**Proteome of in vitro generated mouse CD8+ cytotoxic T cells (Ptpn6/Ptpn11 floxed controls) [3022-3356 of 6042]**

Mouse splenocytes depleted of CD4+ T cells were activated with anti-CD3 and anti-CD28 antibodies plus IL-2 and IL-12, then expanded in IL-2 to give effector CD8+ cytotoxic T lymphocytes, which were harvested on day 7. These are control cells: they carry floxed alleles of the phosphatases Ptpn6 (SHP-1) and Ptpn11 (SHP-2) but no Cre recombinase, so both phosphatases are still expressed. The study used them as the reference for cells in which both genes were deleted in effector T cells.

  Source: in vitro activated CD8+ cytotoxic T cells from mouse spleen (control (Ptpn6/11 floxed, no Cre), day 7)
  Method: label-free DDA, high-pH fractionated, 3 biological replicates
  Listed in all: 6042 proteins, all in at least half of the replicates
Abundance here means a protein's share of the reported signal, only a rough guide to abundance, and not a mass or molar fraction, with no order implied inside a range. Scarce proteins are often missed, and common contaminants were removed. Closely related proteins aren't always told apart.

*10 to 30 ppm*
  Angio-associated migratory cell protein (Aamp) [J3QN89]
  ATP-dependent translocase ABCB1 (Abcb1b) [P06795]
  BRISC complex subunit Abraxas 2 (Abraxas2) [Q3TCJ1]
  Arf-GAP with coiled-coil, ANK repeat and PH domain-containing protein 2 (Acap2) [Q6ZQK5]
  Medium-chain acyl-CoA ligase ACSF2, mitochondrial (Acsf2) [Q8VCW8]
  Actin-related protein 10 (Actr10) [Q9QZB7]
  Disintegrin and metalloproteinase domain-containing protein 19 (Adam19) [O35674]
  ArfGAP with dual PH domains 1 (Adap1) [E9PY16]
  Mitochondrial inner membrane m-AAA protease component AFG3L1 (Afg3l1) [Q920A7]
  Aftiphilin (Aftph) [Q80WT5]
  Activator of 90 kDa heat shock protein ATPase homolog 2 (Ahsa2) [Q8N9S3]
  A-kinase anchor protein 9 (Akap9) [Q70FJ1]
  Aldo-keto reductase family 1 member C13 (Akr1c13) [Q8VC28]
  Delta-1-pyrroline-5-carboxylate dehydrogenase, mitochondrial (Aldh4a1) [Q8CHT0]
  Alpha-aminoadipic semialdehyde dehydrogenase (Aldh7a1) [Q9DBF1]
  RNA demethylase ALKBH5 (Alkbh5) [Q3TSG4]
  Anaphase-promoting complex subunit 4 (Anapc4) [Q91W96]
  Ankyrin repeat domain-containing protein 13A (Ankrd13a) [Q80UP5]
  Brefeldin A-inhibited guanine nucleotide-exchange protein 1 (Arfgef1) [G3X9K3]
  Rho GTPase-activating protein 15 (Arhgap15) [Q811M1]
  Rho GTPase-activating protein 25 (Arhgap25) [Q8BYW1]
  ATPase family AAA domain-containing protein 5 (Atad5) [Q4QY64]
  Arginyl-tRNA--protein transferase 1 (Ate1) [Q9Z2A5]
  Cyclic AMP-dependent transcription factor ATF-1 (Atf1) [P81269]
  Autophagy protein 5 (Atg5) [Q99J83]
  V-type proton ATPase 116 kDa subunit a 2 (Atp6v0a2) [P15920]
  Serine/threonine-protein kinase ATR (Atr) [Q9JKK8]
  Methylglutaconyl-CoA hydratase, mitochondrial (Auh) [Q9JLZ3]
  Aurora kinase A (Aurka) [P97477]
  Aurora kinase B (Aurkb) [O70126]
  B-cell lymphoma/leukemia 10 (Bcl10) [Q9Z0H7]
  Bone marrow stromal antigen 2 (Bst2) [Q8R2Q8]
  Splicing factor Cactin (Cactin) [Q9CS00]
  Coiled-coil domain-containing protein 43 (Ccdc43) [Q9CR29]
  G1/S-specific cyclin-D3 (Ccnd3) [P30282]
  Cyclin-K (Ccnk) [O88874]
  Copper chaperone for superoxide dismutase (Ccs) [Q9WU84]
  Vacuolar fusion protein CCZ1 homolog (Ccz1) [Q8C1Y8]
  T-cell surface glycoprotein CD5 (Cd5) [P13379]
  Cell division cycle protein 27 homolog (Cdc27) [A2A6Q5]
  Cell division cycle-associated 7-like protein (Cdca7l) [Q922M5]
  Cyclin-dependent kinase inhibitor 1 (Cdkn1a) [P39689]
  Phosphatidate cytidylyltransferase 2 (Cds2) [Q99L43]
  Chromodomain Y-like protein (Cdyl) [Q9WTK2]
  Choline/ethanolaminephosphotransferase 1 (Cept1) [Q8BGS7]
  Chromosome alignment-maintaining phosphoprotein 1 (Champ1) [Q8K327]
  Chromodomain-helicase-DNA-binding protein 1-like (Chd1l) [Q9CXF7]
  Rab proteins geranylgeranyltransferase component A 1 (Chm) [Q9QXG2]
  Conserved oligomeric Golgi complex subunit 2 (Cog2) [Q921L5]
  COP9 signalosome complex subunit 7b (Cops7b) [Q8BV13]
  Cytochrome c oxidase subunit 7A2, mitochondrial (Cox7a2) [P48771]
  Carnitine O-palmitoyltransferase 2, mitochondrial (Cpt2) [P52825]
  Spliceosome-associated protein CWC27 homolog (Cwc27) [Q3TKY6]
  Death-associated protein 1 (Dap) [Q91XC8]
  Lipoamide acyltransferase component of branched-chain alpha-keto acid dehydrogenase complex, mitochondrial (Dbt) [P53395]
  DDB1- and CUL4-associated factor 7 (Dcaf7) [P61963]
  Dynactin subunit 6 (Dctn6) [Q9WUB4]
  dCTP pyrophosphatase 1 (Dctpp1) [Q9QY93]
  DCN1-like protein 5 (Dcun1d5) [Q9CXV9]
  DENN domain-containing protein 4B (Dennd4b) [Q3U1Y4]
  7-dehydrocholesterol reductase (Dhcr7) [O88455]
  Deoxyhypusine synthase (Dhps) [Q3TXU5]
  Dehydrogenase/reductase SDR family member 7B (Dhrs7b) [Q99J47]
  ATP-dependent RNA helicase DHX8 (Dhx8) [A2A4P0]
  Endoribonuclease Dicer (Dicer1) [Q8R418]
  Dynein axonemal assembly factor 5 (Dnaaf5) [B9EJR8]
  DnaJ homolog subfamily C member 5 (Dnajc5) [P60904]
  tRNA-dihydrouridine(47) synthase [NAD(P)(+)]-like (Dus3l) [Q91XI1]
  Evolutionarily conserved signaling intermediate in Toll pathway, mitochondrial (Ecsit) [Q9QZH6]
  EH domain-binding protein 1-like protein 1 (Ehbp1l1) [Q99MS7]
  Histone-lysine N-methyltransferase EHMT1 (Ehmt1) [Q5DW34]
  Elongator complex protein 4 (Elp4) [Q9ER73]
  Exocyst complex component 3 (Exoc3) [Q6KAR6]
  Exocyst complex component 5 (Exoc5) [Q3TPX4]
  Exocyst complex component 7 (Exoc7) [O35250]
  Exocyst complex component 8 (Exoc8) [Q6PGF7]
  Coagulation factor XIII A chain (F13a1) [Q8BH61]
  Acyl-CoA 6-desaturase (Fads2) [Q9Z0R9]
  Serine protease FAM111A (Fam111a) [Q9D2L9]
  Protein FAM114A2 (Fam114a2) [Q8VE88]
  Protein FAM3C (Fam3c) [Q91VU0]
  Adrenodoxin, mitochondrial (Fdx1) [P46656]
  Four and a half LIM domains protein 2 (Fhl2) [O70433]
  Flotillin-1 (Flot1) [O08917]
  Far upstream element (FUSE) binding protein 3 (Fubp3) [A2AJ72]
  RNA-binding protein FXR2 (Fxr2) [Q9WVR4]
  GA-binding protein subunit beta-2 (Gabpb2) [P81069]
  Glycine cleavage system H protein, mitochondrial (Gcsh) [Q91WK5]
  Gamma-glutamyl hydrolase (Ggh) [Q9Z0L8]
  DNA replication complex GINS protein PSF2 (Gins2) [Q9D600]
  DNA replication complex GINS protein PSF3 (Gins3) [Q9CY94]
  Guanine nucleotide-binding protein-like 3-like protein (Gnl3l) [Q6PGG6]
  Golgi integral membrane protein 4 (Golim4) [Q8BXA1]
  Golgi membrane protein 1 (Golm1) [Q91XA2]
  Golgi phosphoprotein 3 (Golph3) [Q9CRA5]
  Golgi SNAP receptor complex member 1 (Gosr1) [O88630]
  GPI-anchor transamidase component GPAA1 (Gpaa1) [Q9WTK3]
  G patch domain-containing protein 4 (Gpatch4) [Q3TFK5]
  Glycogen synthase kinase-3 beta (Gsk3b) [Q9WV60]
  General transcription factor IIH subunit 4 (Gtf2h4) [O70422]
  General transcription factor 3C polypeptide 1 (Gtf3c1) [Q8K284]
  H-2 class I histocompatibility antigen, D-37 alpha chain (H2-T23) [P06339]
  GDH/6PGL endoplasmic bifunctional protein (H6pd) [Q8CFX1]
  HECT domain E3 ubiquitin protein ligase 4 (Hectd4) [E9Q2E4]
  Beta-hexosaminidase subunit beta (Hexb) [P20060]
  Hypermethylated in cancer 2 protein (Hic2) [Q9JLZ6]
  Protein Hook homolog 3 (Hook3) [Q8BUK6]
  Hyccin (Hycc1) [Q6P9N1]
  Isoamyl acetate-hydrolyzing esterase 1 homolog (Iah1) [Q9DB29]
  Intercellular adhesion molecule 1 (Icam1) [P13597]
  NF-kappa-B essential modulator (Ikbkg) [O88522]
  Zinc finger protein Aiolos (Ikzf3) [O08900]
  Phosphatidylinositide phosphatase SAC2 (Inpp5f) [Q8CDA1]
  Integrator complex subunit 10 (Ints10) [Q8K2A7]
  Integrator complex subunit 11 (Ints11) [Q9CWS4]
  Inositol 1,4,5-triphosphate receptor associated 2 (Irag2) [Q60664]
  Interferon regulatory factor 4 (Irf4) [Q64287]
  Isochorismatase domain-containing protein 2A (Isoc2a) [P85094]
  Junctional adhesion molecule-like (Jaml) [Q80UL9]
  Kinesin-like protein KIF20B (Kif20b) [Q80WE4]
  KIF-binding protein (Kifbp) [Q6ZPU9]
  Kelch-like protein 25 (Klhl25) [Q8R2P1]
  Small kinetochore-associated protein (Knstrn) [Q9D9Z1]
  Kynurenine--oxoglutarate transaminase 3 (Kyat3) [Q71RI9]
  Endoribonuclease LACTB2 (Lactb2) [Q99KR3]
  Ragulator complex protein LAMTOR3 (Lamtor3) [O88653]
  Ragulator complex protein LAMTOR5 (Lamtor5) [Q9D1L9]
  Lipid droplet-associated hydrolase (Ldah) [Q8BVA5]
  LIM domain-containing protein 1 (Limd1) [Q9QXD8]
  Leucine-rich repeat serine/threonine-protein kinase 1 (Lrrk1) [Q3UHC2]
  Leucine-rich repeat and WD repeat-containing protein 1 (LRWD1) [Q8BUI3]
  Protein LSM12 (Lsm12) [Q9D0R8]
  Leukotriene B4 receptor 1 (Ltb4r) [O88855]
  Protein LTV1 homolog (Ltv1) [Q6NSQ7]
  Latexin (Lxn) [P70202]
  Mitochondrial antiviral-signaling protein (Mavs) [Q8VCF0]
  Protein max (Max) [P28574]
  Myc-associated zinc finger protein (Maz) [P56671]
  Methylcrotonoyl-CoA carboxylase subunit alpha, mitochondrial (Mccc1) [Q99MR8]
  Mediator of RNA polymerase II transcription subunit 1 (Med1) [Q925J9]
  Mediator of RNA polymerase II transcription subunit 14 (Med14) [A2ABV5]
  Mediator of RNA polymerase II transcription subunit 23 (Med23) [Q80YQ2]
  Mediator of RNA polymerase II transcription subunit 28 (Med28) [Q920D3]
  Migration and invasion enhancer 1 (Mien1) [Q9CQ86]
  Mesoderm induction early response protein 1 (Mier1) [Q5UAK0]
  DNA mismatch repair protein Mlh1 (Mlh1) [Q9JK91]
  Methylmalonyl-CoA mutase, mitochondrial (Mmut) [P16332]
  CDK-activating kinase assembly factor MAT1 (Mnat1) [P51949]
  MOB-like protein phocein (Mob4) [Q6PEB6]
  Mitochondrial pyruvate carrier 2 (Mpc2) [Q9D023]
  M-phase phosphoprotein 6 (Mphosph6) [Q9D1Q1]
  55 kDa erythrocyte membrane protein (Mpp1) [P70290]
  MORF4 family-associated protein 1 (Mrfap1) [Q9CQL7]
  Large ribosomal subunit protein uL14m (Mrpl14) [Q9D1I6]
  Large ribosomal subunit protein uL15m (Mrpl15) [Q9CPR5]
  Large ribosomal subunit protein uL18m (Mrpl18) [Q9CQL5]
  Large ribosomal subunit protein bL19m (Mrpl19) [Q9D338]
  Large ribosomal subunit protein bL20m (Mrpl20) [Q9CQL4]
  Large ribosomal subunit protein uL23m (Mrpl23) [O35972]
  Large ribosomal subunit protein uL3m (Mrpl3) [Q99N95]
  Large ribosomal subunit protein uL30m (Mrpl30) [Q9D7N6]
  Large ribosomal subunit protein mL38 (Mrpl38) [Q8K2M0]
  Large ribosomal subunit protein uL4m (Mrpl4) [Q9DCU6]
  Large ribosomal subunit protein mL44 (Mrpl44) [Q9CY73]
  Large ribosomal subunit protein uL29m (Mrpl47) [Q8K2Y7]
  Large ribosomal subunit protein mL50 (Mrpl50) [Q8VDT9]
  Small ribosomal subunit protein bS16m (Mrps16) [Q9CPX7]
  Small ribosomal subunit protein mS40 (Mrps18b) [Q99N84]
  Small ribosomal subunit protein mS23 (Mrps23) [Q8VE22]
  Small ribosomal subunit protein mS31 (Mrps31) [Q61733]
  Small ribosomal subunit protein uS7m (Mrps7) [Q80X85]
  Methylsterol monooxygenase 1 (Msmo1) [Q9CRA4]
  Mitochondrial amidoxime reducing component 2 (Mtarc2) [Q922Q1]
  Mitochondrial carrier homolog 1 (Mtch1) [Q791T5]
  Serine/threonine-protein kinase mTOR (Mtor) [Q9JLN9]
  Poly(A) RNA polymerase, mitochondrial (Mtpap) [Q9D0D3]
  Deubiquitinase MYSM1 (Mysm1) [Q69Z66]
  N-alpha-acetyltransferase 16, NatA auxiliary subunit (Naa16) [Q9DBB4]
  N-alpha-acetyltransferase 20 (Naa20) [P61600]
  Condensin-2 complex subunit H2 (Ncaph2) [Q8BSP2]
  Nuclear receptor corepressor 2 (Ncor2) [Q9WU42]
  NEDD4 family-interacting protein 1 (Ndfip1) [Q8R0W6]
  NADH dehydrogenase [ubiquinone] 1 alpha subcomplex subunit 11 (Ndufa11) [Q9D8B4]
  NADH dehydrogenase [ubiquinone] 1 alpha subcomplex subunit 6 (Ndufa6) [Q9CQZ5]
  NADH dehydrogenase [ubiquinone] 1 alpha subcomplex subunit 7 (Ndufa7) [Q9Z1P6]
  Acyl carrier protein, mitochondrial (Ndufab1) [Q9CR21]
  NADH dehydrogenase [ubiquinone] 1 beta subcomplex subunit 3 (Ndufb3) [Q9CQZ6]
  NADH dehydrogenase [ubiquinone] 1 beta subcomplex subunit 8, mitochondrial (Ndufb8) [Q9D6J5]
  Neurofilament heavy polypeptide (Nefh) [P19246]
  Negative elongation factor E (Nelfe) [P19426]
  Neuroepithelial cell-transforming gene 1 protein (Net1) [Q9Z206]
  NHL repeat-containing protein 2 (Nhlrc2) [Q8BZW8]
  NIF3-like protein 1 (Nif3l1) [Q9EQ80]
  Protein NipSnap homolog 1 (Nipsnap1) [O55125]
  Omega-amidase NIT2 (Nit2) [Q9JHW2]
  NF-kappa-B-repressing factor (Nkrf) [Q8BY02]
  Glycylpeptide N-tetradecanoyltransferase 2 (Nmt2) [O70311]
  Nucleolar protein 12 (Nol12) [Q8BG17]
  Nucleolar MIF4G domain-containing protein 1 (Nom1) [Q3UFM5]
  NPC intracellular cholesterol transporter 1 (Npc1) [O35604]
  NudC domain-containing protein 3 (Nudcd3) [Q8R1N4]
  Phosphofurin acidic cluster sorting protein 1 (Pacs1) [Q8K212]
  Poly(ADP-ribose) glycohydrolase (Parg) [O88622]
  Pre-mRNA cleavage complex 2 protein Pcf11 (Pcf11) [G3X9Z4]
  Phosphorylated adapter RNA export protein (Phax) [Q9JJT9]
  PHD finger protein 3 (Phf3) [B2RQG2]
  Phosphoinositide 3-kinase adapter protein 1 (Pik3ap1) [Q9EQ32]
  Phosphatidylinositol 3-kinase catalytic subunit type 3 (Pik3c3) [Q6PF93]
  Phosphatidylinositol 4,5-bisphosphate 3-kinase catalytic subunit gamma isoform (Pik3cg) [Q9JHG7]
  Serine/threonine-protein kinase N2 (Pkn2) [Q8BWW9]
  Phospholipase A and acyltransferase 3 (Plaat3) [Q8R3U1]
  DNA-directed RNA polymerases I and III subunit RPAC2 (Polr1d) [P97304]
  DNA-directed RNA polymerase I subunit RPA43 (Polr1f) [Q78WZ7]
  DNA-directed RNA polymerase II subunit RPB4 (Polr2d) [Q9D7M8]
  DNA-directed RNA polymerase II subunit RPB9 (Polr2i) [P60898]
  DNA-directed RNA polymerases I, II, and III subunit RPABC5 (Polr2l) [P62876]
  Inorganic pyrophosphatase 2, mitochondrial (Ppa2) [Q91VM9]
  Protein phosphatase 1A (Ppm1a) [P49443]
  Protein phosphatase 1B (Ppm1b) [P36993]
  Protein phosphatase 1 regulatory subunit 12C (Ppp1r12c) [Q3UMT1]
  Proteasome activator complex subunit 4 (Psme4) [Q5SSW2]
  Prostaglandin reductase-3 (Ptgr3) [Q8BGC4]
  Protein tyrosine phosphatase type IVA 2 (Ptp4a2) [O70274]
  Tyrosine-protein phosphatase non-receptor type 22 (Ptpn22) [P29352]
  UPF0729 protein C18orf32 homolog (Q91WE4)
  UPF0449 protein C19orf25 homolog (Q9D7E4)
  KH domain-containing RNA-binding protein QKI (Qki) [Q9QYS9]
  Rab GTPase-activating protein 1 (Rabgap1) [A2AWA9]
  Geranylgeranyl transferase type-2 subunit alpha (Rabggta) [Q9JHK4]
  Guanine nucleotide exchange factor MSS4 (Rabif) [Q91X96]
  DNA repair and recombination protein RAD54-like (Rad54l) [P70270]
  Ran-binding protein 10 (Ranbp10) [Q6VN19]
  Rap guanine nucleotide exchange factor (GEF) 6 (Rapgef6) [A0A5F8MPT3]
  Probable arginine--tRNA ligase, mitochondrial (Rars2) [Q3U186]
  Ras GTPase-activating protein 1 (Rasa1) [E9PYG6]
  RNA-binding protein 38 (Rbm38/Rbm24) [Q62176]
  RNA-binding protein 5 (Rbm5) [Q91YE7]
  RNA-binding motif protein, X-linked 2 (Rbmx2) [Q8R0F5]
  Riboflavin kinase (Rfk) [Q8CFV9]
  Rho-related GTP-binding protein RhoF (Rhof) [Q8BYP3]
  Mitochondrial Rho GTPase 2 (Rhot2) [Q8JZN7]
  Serine/threonine-protein kinase RIO3 (Riok3) [Q9DBU3]
  Regulator of microtubule dynamics protein 3 (Rmdn3) [Q3UJU9]
  Ribonuclease H2 subunit C (Rnaseh2c) [Q9CQ18]
  Ribonuclease T2-B (Rnaset2b/Rnaset2a) [C0HKG6]
  mRNA-capping enzyme (Rngtt) [O55236]
  Ribosomal protein S6 kinase beta-1 (Rps6kb1) [Q8BSK8]
  Remodeling and spacing factor 1 (Rsf1) [E9PWW9]
  Small COPII coat GTPase SAR1A (Sar1a) [P36536]
  Serine--tRNA ligase, mitochondrial (Sars2) [Q9JJL8]
  Sec1 family domain-containing protein 2 (Scfd2) [Q8BTY8]
  Protein SCO2 homolog, mitochondrial (Sco2) [Q8VCL2]
  Sideroflexin-3 (Sfxn3) [Q91V61]
  SH2 domain-containing protein 3C (Sh2d3c) [Q9QZS8]
  Sigma non-opioid intracellular receptor 1 (Sigmar1) [O55242]
  Nucleotide exchange factor SIL1 (Sil1) [Q9EPK6]
  Histone RNA hairpin-binding protein (Slbp) [P97440]
  Mitochondrial dicarboxylate carrier (Slc25a10) [Q9QZD8]
  Zinc transporter 7 (Slc30a7) [Q9JKN1]
  Solute carrier family 38 member 10 (Slc38a10) [Q5I012]
  Pre-mRNA-splicing factor SLU7 (Slu7) [Q8BHJ9]
  SWI/SNF-related matrix-associated actin-dependent regulator of chromatin subfamily A-like protein 1 (Smarcal1) [Q8BJL0]
  Structural maintenance of chromosomes protein 6 (Smc6) [Q924W5]
  Sterol O-acyltransferase 1 (Soat1) [Q61263]
  S1 RNA-binding domain-containing protein 1 (Srbd1) [Q497V5]
  Signal recognition particle 19 kDa protein (Srp19) [Q9D7A6]
  Translocon-associated protein subunit gamma (Ssr3) [Q9DCF9]
  Signal transducing adapter molecule 2 (Stam2) [O88811]
  Syntaxin-binding protein 5 (Stxbp5) [Q8K400]
  SURP and G-patch domain-containing protein 1 (Sugp1) [Q8CH02]
  DNA repair protein SWI5 homolog (Swi5) [Q8K3D3]
  Synaptogyrin-2 (Syngr2) [O55101]
  Synaptojanin-2-binding protein (Synj2bp) [Q9D6K5]
  Synergin gamma (Synrg) [Q5SV85]
  Synaptotagmin-like protein 2 (Sytl2) [Q99N50]
  Phosphatidate cytidylyltransferase, mitochondrial (Tamm41) [Q3TUH1]
  Protein TANC1 (Tanc1) [Q0VGY8]
  tRNA (guanosine(18)-2'-O)-methyltransferase TARBP1 (Tarbp1) [E9Q368]
  Threonine--tRNA ligase, mitochondrial (Tars2) [Q3UQ84]
  TBC1 domain family member 13 (Tbc1d13) [Q8R3D1]
  Tubulin-specific chaperone E (Tbce) [Q8CIV8]
  Testis-expressed protein 30 (Tex30) [Q3TUU5]
  THO complex subunit 3 (Thoc3) [Q8VE80]
  THO complex subunit 7 homolog (Thoc7) [Q7TMY4]
  Thymocyte nuclear protein 1 (Thyn1) [Q91YJ3]
  Mitochondrial import inner membrane translocase subunit Tim23 (Timm23) [Q9WTQ8]
  Mitochondrial import inner membrane translocase subunit Tim8 A (Timm8a1) [Q9WVA2]
  Mitochondrial import inner membrane translocase subunit Tim8 B (Timm8b) [P62077]
  Sigma intracellular receptor 2 (Tmem97) [Q8VD00]
  Translocating chain-associated membrane protein 1 (Tram1) [Q91V04]
  Trafficking protein particle complex subunit 4 (Trappc4) [Q9ES56]
  Trafficking protein particle complex 8 (Trappc8) [A0A286YCX6]
  tRNA methyltransferase 10 homolog C (Trmt10c) [Q3UFY8]
  tRNA (adenine(58)-N(1))-methyltransferase non-catalytic subunit TRM6 (Trmt6) [Q8CE96]
  tRNA (adenine(58)-N(1))-methyltransferase catalytic subunit TRMT61A (Trmt61a) [Q80XC2]
  Tetraspanin-31 (Tspan31) [Q9CQ88]
  Tetratricopeptide repeat protein 4 (Ttc4) [Q8R3H9]
  Tetratricopeptide repeat protein 5 (Ttc5) [Q99LG4]
  Transcription termination factor 2 (Ttf2) [Q5NC05]
  Tubulin beta-2A chain (Tubb2a) [Q7TMM9]
  Thioredoxin, mitochondrial (Txn2) [P97493]
  UDP-N-acetylhexosamine pyrophosphorylase (Uap1) [Q91YN5]
  Ubiquitin-conjugating enzyme E2 E1 (Ube2e1) [P52482]
  Ubiquitin-conjugating enzyme E2 G1 (Ube2g1) [P62254]
  Ubiquitin-conjugating enzyme E2 H (Ube2h) [P62257]
  Ubiquitin-conjugating enzyme E2 J1 (Ube2j1) [Q9JJZ4]
  Ubiquitin-conjugating enzyme E2 variant 2 (Ube2v2) [Q9D2M8]
  UBX domain-containing protein 4 (Ubxn4) [Q8VCH8]
  Vesicle transport protein USE1 (Use1) [Q9CQ56]
  Ubiquitin carboxyl-terminal hydrolase 8 (Usp8) [Q80U87]
  rRNA-processing protein UTP23 homolog (Utp23) [Q9CX11]
  Vesicle-associated membrane protein 3 (Vamp3/Vamp2) [P63024]
  Vesicle-associated membrane protein 7 (Vamp7) [P70280]
  Synaptic vesicle membrane protein VAT-1 homolog (Vat1) [Q62465]
  Guanine nucleotide exchange factor VAV3 (Vav3) [Q9R0C8]
  Vacuolar protein sorting-associated protein 33B (Vps33b) [P59016]
  Vacuolar protein sorting-associated protein 51 homolog (Vps51) [Q3UVL4]
  Serine/threonine-protein kinase VRK2 (Vrk2) [Q8BN21]
  Serine/threonine-protein kinase VRK3 (Vrk3) [Q8K3G5]
  WW domain-containing adapter protein with coiled-coil (Wac) [Q924H7]
  WASH complex subunit 4 (Washc4) [Q3UMB9]
  WD repeat-containing protein 37 (Wdr37) [Q8CBE3]
  tRNA (guanine-N(7)-)-methyltransferase non-catalytic subunit WDR4 (Wdr4) [Q9EP82]
  WD repeat-containing protein 48 (Wdr48) [Q8BH57]
  WD repeat-containing protein 70 (Wdr70) [Q3TWF6]
  WD repeat-containing protein 89 (Wdr89) [Q9D0R9]
  Protein Wiz (Wiz) [O88286]
  DNA repair protein XRCC1 (Xrcc1) [Q60596]
  Tyrosine--tRNA ligase, mitochondrial (Yars2) [Q8BYL4]
  YTH domain-containing protein 1 (Ythdc1) [E9Q5K9]
  Zinc finger CCCH type containing 7B (Zc3h7b) [F8VPP8]
  mRNA decay activator protein ZFP36L2 (Zfp36l2) [P23949]
  E3 ubiquitin-protein ligase ZNF598 (Znf598) [Q80YR4]
  Zinc finger protein 830 (Znf830) [Q8R1N0]
  Zinc finger and SCAN domain-containing protein 21 (Zscan21) [Q07231]